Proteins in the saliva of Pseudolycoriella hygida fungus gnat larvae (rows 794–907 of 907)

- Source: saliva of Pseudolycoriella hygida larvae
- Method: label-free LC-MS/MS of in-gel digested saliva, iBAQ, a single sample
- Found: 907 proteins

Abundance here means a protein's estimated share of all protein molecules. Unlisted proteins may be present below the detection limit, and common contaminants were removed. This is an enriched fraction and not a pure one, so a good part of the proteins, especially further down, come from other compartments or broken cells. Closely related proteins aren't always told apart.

794. Bhyg_04285-RAproteinName:"SimilartoAcy1A – Bhyg_04285-RA protein Name:Similar to Acy1 Aminoacylase-1 (Mus musculus) AED:0.05 eAED:0.05 QI:72 | 12 ppm
795. Bhyg_10231-RAproteinName:"SimilartoninaB – Bhyg_10231-RA protein Name:Similar to ninaB Carotenoid isomerooxygenase (Drosophila melanogaster) AED:0.22 eAED:0.22 QI:409 | 12 ppm
796. Bhyg_02124-RAproteinName:"SimilartoGluta – Bhyg_02124-RA protein Name:Similar to Glutathione S-transferase (Blattella germanica) AED:0.29 eAED:0.29 QI:67 | 11 ppm
797. Bhyg_14829-RAproteinName:"SimilartoAifm3 – Bhyg_14829-RA protein Name:Similar to Aifm3 Apoptosis-inducing factor 3 (Mus musculus) AED:0.22 eAED:0.22 QI:131 | 11 ppm
798. Bhyg_09711-RAproteinName:"SimilartoHayan – Bhyg_09711-RA protein Name:Similar to Hayan Serine protease Hayan (Drosophila melanogaster) AED:0.23 eAED:0.31 QI:0 | 11 ppm
799. Bhyg_10339-RAproteinName:"SimilartoPls1P – Bhyg_10339-RA protein Name:Similar to Pls1 Plastin-1 (Mus musculus) AED:0.51 eAED:0.51 QI:0 | 11 ppm
800. Bhyg_08672-RAproteinName:"SimilartoeIF3i – Bhyg_08672-RA protein Name:Similar to eIF3i Eukaryotic translation initiation factor 3 subunit I (Drosophila sechellia) AED:0.04 eAED:0.04 QI:136 | 11 ppm
801. Bhyg_01124-RAproteinName:"Proteinofunkno – Bhyg_01124-RA protein Name:Protein of unknown function AED:0.28 eAED:0.33 QI:0 | 11 ppm
802. Bhyg_05416-RAproteinName:"SimilartomtsSe – Bhyg_05416-RA protein Name:Similar to mts Serine/threonine-protein phosphatase PP2A (Drosophila melanogaster) AED:0.31 eAED:0.32 QI:0 | 11 ppm
803. Bhyg_02176-RAproteinName:"SimilartoeIF4A – Bhyg_02176-RA protein Name:Similar to eIF4A Eukaryotic initiation factor 4A (Drosophila melanogaster) AED:0.20 eAED:0.19 QI:0 | 11 ppm
804. Bhyg_12767-RAproteinName:"SimilartoDAW1D – Bhyg_12767-RA protein Name:Similar to DAW1 Dynein assembly factor with WDR repeat domains 1 (Bos taurus) AED:0.36 eAED:0.36 QI:0 | 11 ppm
805. Bhyg_08178-RAproteinName:"SimilartoDARS1 – Bhyg_08178-RA protein Name:Similar to DARS1 Aspartate--tRNA ligase, cytoplasmic (Bos taurus) AED:0.07 eAED:0.07 QI:686 | 11 ppm
806. Bhyg_08386-RAproteinName:"Similartoprps2 – Bhyg_08386-RA protein Name:Similar to prps2 Ribose-phosphate pyrophosphokinase 2 (Xenopus tropicalis) AED:0.38 eAED:0.38 QI:0 | 11 ppm
807. Bhyg_01003-RAproteinName:"SimilartoLta4h – Bhyg_01003-RA protein Name:Similar to Lta4h Leukotriene A-4 hydrolase (Mus musculus) AED:0.46 eAED:0.25 QI:55 | 11 ppm
808. Bhyg_04515-RAproteinName:"SimilartoHexbB – Bhyg_04515-RA protein Name:Similar to Hexb Beta-hexosaminidase subunit beta (Mus musculus) AED:0.18 eAED:0.18 QI:221 | 11 ppm
809. Bhyg_00759-RAproteinName:"SimilartoPfdn6 – Bhyg_00759-RA protein Name:Similar to Pfdn6 Probable prefoldin subunit 6 (Drosophila melanogaster) AED:0.20 eAED:0.20 QI:27 | 11 ppm
810. Bhyg_17283-RAproteinName:"SimilartoAAEL0 – Bhyg_17283-RA protein Name:Similar to AAEL003729 Probable hydroxyacid-oxoacid transhydrogenase, mitochondrial (Aedes aegypti) AED:0.05 eAED:0.05 QI:332 | 11 ppm
811. Bhyg_02220-RAproteinName:"SimilartoRpn11 – Bhyg_02220-RA protein Name:Similar to Rpn11 26S proteasome non-ATPase regulatory subunit 14 (Drosophila melanogaster) AED:0.04 eAED:0.04 QI:160 | 10 ppm
812. Bhyg_00429-RAproteinName:"SimilartoFucaP – Bhyg_00429-RA protein Name:Similar to Fuca Putative alpha-L-fucosidase (Drosophila melanogaster) AED:0.09 eAED:0.09 QI:617 | 10 ppm
813. Bhyg_17065-RAproteinName:"SimilartoSec13 – Bhyg_17065-RA protein Name:Similar to Sec13 Protein SEC13 homolog (Drosophila melanogaster) AED:0.02 eAED:0.02 QI:306 | 9.9 ppm
814. Bhyg_09154-RAproteinName:"SimilartoArp3A – Bhyg_09154-RA protein Name:Similar to Arp3 Actin-related protein 3 (Drosophila melanogaster) AED:0.08 eAED:0.08 QI:242 | 9.9 ppm
815. Bhyg_05825-RAproteinName:"SimilartoMTHFS – Bhyg_05825-RA protein Name:Similar to MTHFS 5-formyltetrahydrofolate cyclo-ligase (Oryctolagus cuniculus) AED:0.25 eAED:0.28 QI:67 | 9.8 ppm
816. Bhyg_15196-RAproteinName:"SimilartoChcCl – Bhyg_15196-RA protein Name:Similar to Chc Clathrin heavy chain (Drosophila melanogaster) AED:0.03 eAED:0.03 QI:222 | 9.8 ppm
817. Bhyg_13979-RAproteinName:"SimilartoUGP2U – Bhyg_13979-RA protein Name:Similar to UGP2 UTP--glucose-1-phosphate uridylyltransferase (Homo sapiens) AED:0.41 eAED:0.41 QI:530 | 9.7 ppm
818. Bhyg_08179-RAproteinName:"SimilartoCyt-b – Bhyg_08179-RA protein Name:Similar to Cyt-b5 Cytochrome b5 (Musca domestica) AED:0.03 eAED:0.03 QI:388 | 9.6 ppm
819. Bhyg_02660-RAproteinName:"SimilartoPlav_ | 9.6 ppm
820. Bhyg_12883-RAproteinName:"SimilartoEch1D – Bhyg_12883-RA protein Name:Similar to Ech1 Delta(3,5)-Delta(2,4)-dienoyl-CoA isomerase, mitochondrial (Rattus norvegicus) AED:0.19 eAED:0.19 QI:700 | 9.6 ppm
821. Bhyg_12465-RAproteinName:"Similartobeta- – Bhyg_12465-RA protein Name:Similar to beta-PheRS Phenylalanine--tRNA ligase beta subunit (Drosophila melanogaster) AED:0.12 eAED:0.08 QI:42 | 9.5 ppm
822. Bhyg_06934-RAproteinName:"SimilartoADH2A – Bhyg_06934-RA protein Name:Similar to ADH2 Alcohol dehydrogenase 2 (Ceratitis cosyra) AED:0.07 eAED:0.07 QI:262 | 9.4 ppm
823. Bhyg_16095-RAproteinName:"Proteinofunkno – Bhyg_16095-RA protein Name:Protein of unknown function AED:0.38 eAED:0.11 QI:0 | 9.4 ppm
824. Bhyg_11309-RAproteinName:"SimilartoCCT1T – Bhyg_11309-RA protein Name:Similar to CCT1 T-complex protein 1 subunit alpha (Drosophila melanogaster) AED:0.17 eAED:0.17 QI:27 | 9.3 ppm
825. Bhyg_03517-RAproteinName:"SimilartoAlaRS – Bhyg_03517-RA protein Name:Similar to AlaRS Alanine--tRNA ligase, cytoplasmic (Drosophila melanogaster) AED:0.06 eAED:0.06 QI:0 | 9.2 ppm
826. Bhyg_14456-RAproteinName:"SimilartoPxdPe – Bhyg_14456-RA protein Name:Similar to Pxd Peroxidase (Drosophila melanogaster) AED:0.34 eAED:0.31 QI:50 | 9.2 ppm
827. Bhyg_05637-RAproteinName:"SimilartocatCa – Bhyg_05637-RA protein Name:Similar to cat Catalase (Danio rerio) AED:0.12 eAED:0.12 QI:534 | 8.9 ppm
828. Bhyg_14025-RAproteinName:"SimilartoCRYAB – Bhyg_14025-RA protein Name:Similar to CRYAB Alpha-crystallin B chain (Squalus acanthias) AED:0.38 eAED:0.35 QI:10 | 8.8 ppm
829. Bhyg_10118-RAproteinName:"SimilartomodSP – Bhyg_10118-RA protein Name:Similar to modSP Modular serine protease (Drosophila melanogaster) AED:0.05 eAED:0.05 QI:1019 | 8.8 ppm
830. Bhyg_02471-RAproteinName:"SimilartoGnpda – Bhyg_02471-RA protein Name:Similar to Gnpda1 Glucosamine-6-phosphate isomerase (Anopheles gambiae) AED:0.20 eAED:0.22 QI:181 | 8.8 ppm
831. Bhyg_08929-RAproteinName:"SimilartoPxdPe – Bhyg_08929-RA protein Name:Similar to Pxd Peroxidase (Drosophila melanogaster) AED:0.06 eAED:0.06 QI:175 | 8.7 ppm
832. Bhyg_07049-RAproteinName:"SimilartoLrrc1 – Bhyg_07049-RA protein Name:Similar to Lrrc15 Leucine-rich repeat-containing protein 15 (Rattus norvegicus) AED:0.48 eAED:0.52 QI:8 | 8.6 ppm
833. Bhyg_08062-RAproteinName:"SimilartoGSVIV – Bhyg_08062-RA protein Name:Similar to GSVIVT00026920001 Probable polygalacturonase (Vitis vinifera) AED:0.01 eAED:0.01 QI:627 | 8.6 ppm
834. Bhyg_05409-RAproteinName:"SimilartoMal-B – Bhyg_05409-RA protein Name:Similar to Mal-B2 Maltase 2 (Drosophila virilis) AED:0.13 eAED:0.14 QI:0 | 8.4 ppm
835. Bhyg_16661-RAproteinName:"SimilartoLucif – Bhyg_16661-RA protein Name:Similar to Luciferin 4-monooxygenase (Photinus pyralis) AED:0.04 eAED:0.04 QI:95 | 8.4 ppm
836. Bhyg_11245-RAproteinName:"SimilartoLsp2L – Bhyg_11245-RA protein Name:Similar to Lsp2 Larval serum protein 2 (Drosophila melanogaster) AED:0.00 eAED:0.00 QI:100 | 8.4 ppm
837. Bhyg_10407-RAproteinName:"Similartocat24 | 8.2 ppm
838. Bhyg_02408-RAproteinName:"SimilartoRUNDC – Bhyg_02408-RA protein Name:Similar to RUNDC1 RUN domain-containing protein 1 (Homo sapiens) AED:0.29 eAED:0.29 QI:0 | 7.7 ppm
839. Bhyg_09220-RAproteinName:"SimilartoACACA – Bhyg_09220-RA protein Name:Similar to ACAC Acetyl-CoA carboxylase (Gallus gallus) AED:0.35 eAED:0.02 QI:53 | 7.6 ppm
840. Bhyg_13300-RAproteinName:"Similartohyou1 – Bhyg_13300-RA protein Name:Similar to hyou1 Hypoxia up-regulated protein 1 (Danio rerio) AED:0.10 eAED:0.12 QI:0 | 7.6 ppm
841. Bhyg_14464-RAproteinName:"SimilartotoPro – Bhyg_14464-RA protein Name:Similar to to Protein takeout (Drosophila melanogaster) AED:0.19 eAED:0.19 QI:51 | 7.6 ppm
842. Bhyg_08677-RAproteinName:"SimilartoGE201 – Bhyg_08677-RA protein Name:Similar to GE20146 Eukaryotic translation initiation factor 3 subunit L (Drosophila yakuba) AED:0.06 eAED:0.06 QI:176 | 7.5 ppm
843. Bhyg_05104-RAproteinName:"SimilartoAGAP0 – Bhyg_05104-RA protein Name:Similar to AGAP009593 Zinc carboxypeptidase A 1 (Anopheles gambiae) AED:0.06 eAED:0.06 QI:133 | 7.4 ppm
844. Bhyg_04049-RAproteinName:"SimilartoTars1 – Bhyg_04049-RA protein Name:Similar to Tars1 Threonine--tRNA ligase 1, cytoplasmic (Mus musculus) AED:0.11 eAED:0.11 QI:12 | 7.4 ppm
845. Bhyg_10702-RAproteinName:"SimilartoEHD1E – Bhyg_10702-RA protein Name:Similar to EHD1 EH domain-containing protein 1 (Pongo abelii) AED:0.02 eAED:0.02 QI:137 | 7.3 ppm
846. Bhyg_17591-RAproteinName:"SimilartothrCT | 7.3 ppm
847. Bhyg_10858-RAproteinName:"SimilartoBtbd7 – Bhyg_10858-RA protein Name:Similar to Btbd7 BTB/POZ domain-containing protein 7 (Mus musculus) AED:0.21 eAED:0.13 QI:74 | 7.1 ppm
848. Bhyg_16687-RAproteinName:"SimilartoIpo5I – Bhyg_16687-RA protein Name:Similar to Ipo5 Importin-5 (Mus musculus) AED:0.02 eAED:0.02 QI:151 | 7 ppm
849. Bhyg_06766-RAproteinName:"SimilartoCTHCy – Bhyg_06766-RA protein Name:Similar to CTH Cystathionine gamma-lyase (Sus scrofa) AED:0.36 eAED:0.37 QI:40 | 7 ppm
850. Bhyg_06626-RAproteinName:"SimilartoTHOP1 – Bhyg_06626-RA protein Name:Similar to THOP1 Thimet oligopeptidase (Homo sapiens) AED:0.25 eAED:0.25 QI:0 | 6.8 ppm
851. Bhyg_05891-RAproteinName:"SimilartoCG500 – Bhyg_05891-RA protein Name:Similar to CG5009 Probable peroxisomal acyl-coenzyme A oxidase 1 (Drosophila melanogaster) AED:0.07 eAED:0.07 QI:806 | 6.7 ppm
852. Bhyg_09169-RAproteinName:"SimilartocherF – Bhyg_09169-RA protein Name:Similar to cher Filamin-A (Drosophila melanogaster) AED:0.10 eAED:0.09 QI:0 | 6.5 ppm
853. Bhyg_02495-RAproteinName:"Similartonap1l – Bhyg_02495-RA protein Name:Similar to nap1l1 Nucleosome assembly protein 1-like 1 (Xenopus tropicalis) AED:0.16 eAED:0.16 QI:0 | 6.5 ppm
854. Bhyg_09195-RAproteinName:"Proteinofunkno – Bhyg_09195-RA protein Name:Protein of unknown function AED:0.00 eAED:0.00 QI:103 | 6.1 ppm
855. Bhyg_06657-RAproteinName:"SimilartoCG122 | 6.1 ppm
856. Bhyg_04432-RAproteinName:"SimilartoApoli – Bhyg_04432-RA protein Name:Similar to Apolipophorins (Locusta migratoria) AED:0.39 eAED:0.05 QI:0 | 6.1 ppm
857. Bhyg_14349-RAproteinName:"SimilartoACPPP – Bhyg_14349-RA protein Name:Similar to ACPP Prostatic acid phosphatase (Bos taurus) AED:0.35 eAED:0.27 QI:0 | 6.1 ppm
858. Bhyg_05097-RAproteinName:"SimilartopugC- – Bhyg_05097-RA protein Name:Similar to pug C-1-tetrahydrofolate synthase, cytoplasmic (Drosophila melanogaster) AED:0.09 eAED:0.09 QI:1242 | 6 ppm
859. Bhyg_00445-RAproteinName:"SimilartoTTNTi – Bhyg_00445-RA protein Name:Similar to TTN Titin (Homo sapiens) AED:0.50 eAED:0.23 QI:0 | 5.9 ppm
860. Bhyg_16647-RAproteinName:"Proteinofunkno – Bhyg_16647-RA protein Name:Protein of unknown function AED:0.06 eAED:0.06 QI:0 | 5.7 ppm
861. Bhyg_13808-RAproteinName:"SimilartoCG324 – Bhyg_13808-RA protein Name:Similar to CG32486 Cysteine and histidine-rich protein 1 homolog (Drosophila melanogaster) AED:0.09 eAED:0.10 QI:0 | 5.7 ppm
862. Bhyg_12141-RAproteinName:"SimilartoSkele – Bhyg_12141-RA protein Name:Similar to Skeletor Protein Skeletor, isoforms B/C (Drosophila melanogaster) AED:0.53 eAED:0.39 QI:48 | 5.7 ppm
863. Bhyg_01692-RAproteinName:"SimilartoPHGDH – Bhyg_01692-RA protein Name:Similar to PHGDH D-3-phosphoglycerate dehydrogenase (Macaca fascicularis) AED:0.19 eAED:0.19 QI:5 | 5.6 ppm
864. Bhyg_15341-RAproteinName:"SimilartoFucaP – Bhyg_15341-RA protein Name:Similar to Fuca Putative alpha-L-fucosidase (Drosophila melanogaster) AED:0.07 eAED:0.07 QI:107 | 5.5 ppm
865. Bhyg_05793-RAproteinName:"SimilartoARFGA – Bhyg_05793-RA protein Name:Similar to ARFGAP1 ADP-ribosylation factor GTPase-activating protein 1 (Homo sapiens) AED:0.41 eAED:0.38 QI:0 | 5.5 ppm
866. Bhyg_13848-RAproteinName:"SimilartoxdhXa – Bhyg_13848-RA protein Name:Similar to xdh Xanthine dehydrogenase (Dictyostelium discoideum) AED:0.04 eAED:0.04 QI:347 | 5.4 ppm
867. Bhyg_09562-RAproteinName:"SimilartoMipp1 – Bhyg_09562-RA protein Name:Similar to Mipp1 Multiple inositol polyphosphate phosphatase 1 (Drosophila melanogaster) AED:0.00 eAED:0.00 QI:25 | 5.4 ppm
868. Bhyg_03976-RAproteinName:"SimilartoUSP5U – Bhyg_03976-RA protein Name:Similar to USP5 Ubiquitin carboxyl-terminal hydrolase 5 (Homo sapiens) AED:0.10 eAED:0.10 QI:4 | 5.3 ppm
869. Bhyg_11242-RAproteinName:"SimilartoPpnPa – Bhyg_11242-RA protein Name:Similar to Ppn Papilin (Drosophila melanogaster) AED:0.05 eAED:0.06 QI:0 | 5.2 ppm
870. Bhyg_13571-RAproteinName:"Proteinofunkno – Bhyg_13571-RA protein Name:Protein of unknown function AED:0.03 eAED:0.04 QI:295 | 5.2 ppm
871. Bhyg_12976-RAproteinName:"SimilartotwfTw – Bhyg_12976-RA protein Name:Similar to twf Twinfilin (Drosophila melanogaster) AED:0.14 eAED:0.14 QI:226 | 5.1 ppm
872. Bhyg_00625-RAproteinName:"SimilartoGANAB – Bhyg_00625-RA protein Name:Similar to GANAB Neutral alpha-glucosidase AB (Sus scrofa) AED:0.07 eAED:0.07 QI:200 | 4.9 ppm
873. Bhyg_01200-RAproteinName:"SimilartoAmy-d – Bhyg_01200-RA protein Name:Similar to Amy-d Alpha-amylase A (Drosophila mauritiana) AED:0.22 eAED:0.22 QI:326 | 4.9 ppm
874. Bhyg_02730-RAproteinName:"SimilartoDdcAr – Bhyg_02730-RA protein Name:Similar to Ddc Aromatic-L-amino-acid decarboxylase (Drosophila melanogaster) AED:0.08 eAED:0.08 QI:511 | 4.7 ppm
875. Bhyg_16436-RAproteinName:"SimilartoPrss1 – Bhyg_16436-RA protein Name:Similar to Prss12 Neurotrypsin (Rattus norvegicus) AED:0.02 eAED:0.02 QI:633 | 4.6 ppm
876. Bhyg_05709-RAproteinName:"SimilartoOGDH2 – Bhyg_05709-RA protein Name:Similar to OGDH 2-oxoglutarate dehydrogenase, mitochondrial (Bos taurus) AED:0.08 eAED:0.08 QI:0 | 4.5 ppm
877. Bhyg_15278-RAproteinName:"SimilartoPrmPa – Bhyg_15278-RA protein Name:Similar to Prm Paramyosin, long form (Drosophila melanogaster) AED:0.25 eAED:0.25 QI:0 | 4.5 ppm
878. Bhyg_03018-RAproteinName:"SimilartoT-com – Bhyg_03018-RA protein Name:Similar to T-complex protein 1 subunit delta (Ochlerotatus triseriatus) AED:0.13 eAED:0.13 QI:183 | 4.3 ppm
879. Bhyg_02355-RAproteinName:"SimilartoTspoa – Bhyg_02355-RA protein Name:Similar to Tspoap1 Peripheral-type benzodiazepine receptor-associated protein 1 (Mus musculus) AED:0.09 eAED:0.09 QI:93 | 4.2 ppm
880. Bhyg_00778-RAproteinName:"SimilartoCpn2C – Bhyg_00778-RA protein Name:Similar to Cpn2 Carboxypeptidase N subunit 2 (Mus musculus) AED:0.00 eAED:0.00 QI:219 | 4.2 ppm
881. Bhyg_03830-RAproteinName:"Similartosec23 – Bhyg_03830-RA protein Name:Similar to sec23a Protein transport protein Sec23A (Danio rerio) AED:0.06 eAED:0.06 QI:379 | 4.1 ppm
882. Bhyg_12691-RAproteinName:"SimilartoGK224 – Bhyg_12691-RA protein Name:Similar to GK22419 Methylthioribose-1-phosphate isomerase (Drosophila willistoni) AED:0.28 eAED:0.30 QI:0 | 4.1 ppm
883. Bhyg_17010-RAproteinName:"SimilartoLamCL – Bhyg_17010-RA protein Name:Similar to LamC Lamin-C (Drosophila melanogaster) AED:0.00 eAED:0.00 QI:0 | 4.1 ppm
884. Bhyg_17105-RAproteinName:"SimilartoHsc70 – Bhyg_17105-RA protein Name:Similar to Hsc70-5 Heat shock 70 kDa protein cognate 5 (Drosophila melanogaster) AED:0.13 eAED:0.13 QI:275 | 3.9 ppm
885. Bhyg_07426-RAproteinName:"Similartoalpha – Bhyg_07426-RA protein Name:Similar to alpha-Spec Spectrin alpha chain (Drosophila melanogaster) AED:0.03 eAED:0.03 QI:282 | 3.9 ppm
886. Bhyg_05715-RAproteinName:"SimilartoMGAMM – Bhyg_05715-RA protein Name:Similar to MGAM Maltase-glucoamylase, intestinal (Homo sapiens) AED:0.08 eAED:0.08 QI:51 | 3.7 ppm
887. Bhyg_13470-RAproteinName:"SimilartoInRIn – Bhyg_13470-RA protein Name:Similar to InR Insulin-like receptor (Aedes aegypti) AED:0.10 eAED:0.09 QI:0 | 3.6 ppm
888. Bhyg_13288-RAproteinName:"SimilartoPDIA3 – Bhyg_13288-RA protein Name:Similar to PDIA3 Protein disulfide-isomerase A3 (Pongo abelii) AED:0.02 eAED:0.02 QI:127 | 3.6 ppm
889. Bhyg_06005-RAproteinName:"SimilartozipMy – Bhyg_06005-RA protein Name:Similar to zip Myosin heavy chain, non-muscle (Drosophila melanogaster) AED:0.10 eAED:0.10 QI:0 | 3.1 ppm
890. Bhyg_08876-RAproteinName:"SimilartoLanB2 – Bhyg_08876-RA protein Name:Similar to LanB2 Laminin subunit gamma-1 (Drosophila melanogaster) AED:0.15 eAED:0.16 QI:19 | 3 ppm
891. Bhyg_07099-RAproteinName:"SimilartoAMTAm – Bhyg_07099-RA protein Name:Similar to AMT Aminomethyltransferase, mitochondrial (Homo sapiens) AED:0.05 eAED:0.05 QI:306 | 3 ppm
892. Bhyg_02941-RAproteinName:"SimilartoFkbp5 – Bhyg_02941-RA protein Name:Similar to Fkbp59 FK506-binding protein 59 (Drosophila melanogaster) AED:0.16 eAED:0.16 QI:208 | 2.9 ppm
893. Bhyg_04018-RAproteinName:"Proteinofunkno – Bhyg_04018-RA protein Name:Protein of unknown function AED:0.03 eAED:0.03 QI:186 | 2.8 ppm
894. Bhyg_09106-RAproteinName:"SimilartosecAP | 2.5 ppm
895. Bhyg_14849-RAproteinName:"SimilartoPCPyr – Bhyg_14849-RA protein Name:Similar to PC Pyruvate carboxylase, mitochondrial (Homo sapiens) AED:0.11 eAED:0.11 QI:143 | 2.2 ppm
896. Bhyg_14412-RAproteinName:"SimilartoPrss1 – Bhyg_14412-RA protein Name:Similar to Prss16 Thymus-specific serine protease (Mus musculus) AED:0.13 eAED:0.13 QI:89 | 1.9 ppm
897. Bhyg_09229-RAproteinName:"SimilartoNKAIN | 1.8 ppm
898. Bhyg_11479-RAproteinName:"SimilartoNep2N – Bhyg_11479-RA protein Name:Similar to Nep2 Neprilysin-2 (Drosophila melanogaster) AED:0.17 eAED:0.17 QI:2 | 1.7 ppm
899. Bhyg_01543-RAproteinName:"SimilartoTret1 – Bhyg_01543-RA protein Name:Similar to Tret1 Facilitated trehalose transporter Tret1 (Culex quinquefasciatus) AED:0.27 eAED:0.27 QI:115 | 1.7 ppm
900. Bhyg_11048-RAproteinName:"SimilartoeIF3a – Bhyg_11048-RA protein Name:Similar to eIF3a Eukaryotic translation initiation factor 3 subunit A (Drosophila simulans) AED:0.41 eAED:0.42 QI:176 | 1.7 ppm
901. Bhyg_13017-RAproteinName:"SimilartoSPINK – Bhyg_13017-RA protein Name:Similar to SPINK5 Ovoinhibitor (Gallus gallus) AED:0.16 eAED:0.24 QI:0 | 1.6 ppm
902. Bhyg_15858-RAproteinName:"SimilartoLanAL – Bhyg_15858-RA protein Name:Similar to LanA Laminin subunit alpha (Drosophila melanogaster) AED:0.04 eAED:0.03 QI:0 | 1.6 ppm
903. Bhyg_12604-RAproteinName:"SimilartoPEG3P – Bhyg_12604-RA protein Name:Similar to PEG3 Paternally-expressed gene 3 protein (Bos taurus) AED:0.10 eAED:0.00 QI:0 | 1.5 ppm
904. Bhyg_10806-RAproteinName:"SimilartoGluPr – Bhyg_10806-RA protein Name:Similar to GluProRS Bifunctional glutamate/proline--tRNA ligase (Drosophila melanogaster) AED:0.06 eAED:0.06 QI:0 | 1.1 ppm
905. Bhyg_01349-RAproteinName:"SimilartoVgVit – Bhyg_01349-RA protein Name:Similar to Vg Vitellogenin (Apis mellifera) AED:0.04 eAED:0.04 QI:244 | 1 ppm
906. Bhyg_03677-RAproteinName:"SimilartoHadha – Bhyg_03677-RA protein Name:Similar to Hadha Trifunctional enzyme subunit alpha, mitochondrial (Rattus norvegicus) AED:0.09 eAED:0.09 QI:234 | 0.93 ppm
907. Bhyg_13521-RAproteinName:"SimilartoHSPG2 – Bhyg_13521-RA protein Name:Similar to HSPG2 Basement membrane-specific heparan sulfate proteoglycan core protein (Homo sapiens) AED:0.32 eAED:0.08 QI:0 | 0.85 ppm